**Cnot6 (CCR4-NOT transcription complex subunit 6) in Mus musculus [Q8K3P5]**

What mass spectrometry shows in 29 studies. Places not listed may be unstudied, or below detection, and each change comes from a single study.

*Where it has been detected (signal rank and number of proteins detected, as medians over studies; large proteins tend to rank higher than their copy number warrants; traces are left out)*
- embryo head [no. 3200 of 7400 (1 study)]
- B16-F10 cells [no. 3500 of 7400 (1 study)]
- spinal cord stem cell cultures [no. 3700 of 7700 (1 study)]
- cortical neurons [no. 3400 of 6000 (1 study)]
- neocortex [no. 3200 of 5100 (1 study)]
- MEF cells [no. 3400 of 5100 (1 study)]
- spermatocytes [no. 4100 of 7000 (1 study)]
- embryonic fibroblasts [no. 4500 of 8400 (2 studies, 4400 to 4600)]
- mIMCD3 cells [no. 3700 of 5500 (1 study)]
- T cells [no. 4200 of 6800 (2 studies, 3900 to 4500)]
- spermatogonia [no. 4400 of 7300 (1 study)]
- B cells [no. 4500 of 7500 (1 study)]
- cardiac outflow tract [no. 4200 of 6200 (1 study)]
- spinal cord macrophages [no. 4900 of 8400 (1 study)]
- round spermatids [no. 4500 of 7000 (1 study)]
- ovary [no. 4800 of 7900 (1 study)]
- kidney [no. 4500 of 6800 (1 study)]
- somites [no. 4800 of 7500 (1 study)]
- anterior presomitic mesoderm [no. 4900 of 7500 (1 study)]
- Hepa 1-6 cells [no. 5000 of 7800 (1 study)]
- Th2 cells [no. 4900 of 7200 (1 study)]
- posterior presomitic mesoderm [no. 5200 of 7400 (1 study)]
- blood progenitor cells [no. 5600 of 8300 (1 study)]

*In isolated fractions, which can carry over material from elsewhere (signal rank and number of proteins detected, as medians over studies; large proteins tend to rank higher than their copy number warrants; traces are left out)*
- brain endothelial cells, extracellular vesicles [no. 780 of 4900 (1 study)]

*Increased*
- LPS and IL-4 (24 h) vs naive [CD19+ B cells sorted from lymph nodes of adult C57BL/6 mice]: 1.8-fold (n=3)
- anti-CD40 (40 h) vs naive [B cells purified from lymph nodes of adult C57BL/6 mice]: quantified only in CD40 (n=3)
- anti-CD40 + IL-4 (40 h) vs naive [B cells purified from lymph nodes of adult C57BL/6 mice]: quantified only in CD40 + IL-4 (n=3)
- anti-IgM (40 h) vs naive [B cells purified from lymph nodes of adult C57BL/6 mice]: quantified only in IgM (n=3)
- anti-IgM + anti-CD40 (40 h) vs naive [B cells purified from lymph nodes of adult C57BL/6 mice]: quantified only in IgM + CD40 (n=3); this study has 2 more such comparisons
- CD3/CD28 stimulation for 48 h vs not stimulated, Foxk1 knockout [CD8+ T cells from wild-type mice]: 2.1-fold (n=4)
- 48 h of epiblast-like cell induction vs untreated [mouse embryonic stem cells (E14TG2a) differentiated towards epiblast-like cells]: 1.6-fold (n=4)
- 72 h of epiblast-like cell induction vs untreated [mouse embryonic stem cells (E14TG2a) differentiated towards epiblast-like cells]: 1.7-fold (n=4)
- 48 h vs 0 h [mouse embryonic stem cell-derived gastruloids]: quantified only in 48 h (n=3)
- 72 h vs 0 h [mouse embryonic stem cell-derived gastruloids]: quantified only in 72 h (n=3)
- 96 h vs 0 h [mouse embryonic stem cell-derived gastruloids]: quantified only in 96 h (n=3)
- 120 h vs 0 h [mouse embryonic stem cell-derived gastruloids]: quantified only in 120 h (n=3)
- ethanol vs untreated, in Bbs4 knockout cells [mouse kidney medullary (KM) cells]: quantified only in Bbs4 KO EtOH (n=3)
- early diplotene vs late pachytene spermatocytes [sorted male germ cells from mouse testis]: quantified only in Early diplotene (n=3)

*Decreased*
- advanced NASH (fibrotic) vs normal [liver of mice]: 2.5-fold (n=8)
- osmotic stress (sucrose 450 mosm/L, 24 h) vs control medium, both mock transfected [mouse embryonic fibroblast (MEF) cells]: 1.6-fold (n=5)
- osmotic stress (sucrose 450 mosm/L, 24 h) vs control medium, both Bpgm knockdown [mouse embryonic fibroblast (MEF) cells]: 1.9-fold (n=5)

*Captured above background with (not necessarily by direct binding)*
- TurboID-TTP pull-down vs TurboID alone, both after LPS for 4 h [streptavidin pull-downs of biotinylated proteins from mouse RAW264.7 macrophage cells expressing TurboID]: 4.2-fold (n=3)
- TurboID-TTP pull-down vs TurboID alone, both after epoxomicin for 4 h [streptavidin pull-downs of biotinylated proteins from mouse RAW264.7 macrophage cells expressing TurboID]: 4.1-fold (n=3)